N,N,N-Trimethyl-5-aminovaleric acid

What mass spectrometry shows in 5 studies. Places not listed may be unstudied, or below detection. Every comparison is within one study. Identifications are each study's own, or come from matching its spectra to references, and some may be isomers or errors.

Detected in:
- blood plasma (Mus musculus) [1 study]
- blood plasma (Mus musculus with Plasmodium chabaudi) [1 study]
- cecum (Mus musculus) [1 study]
- spleen B cells (Mus musculus) [1 study]
- blood serum (Mus musculus) [1 study]
- cecal contents (Mus musculus) [1 study]
- colon mucosa (Mus musculus) [1 study]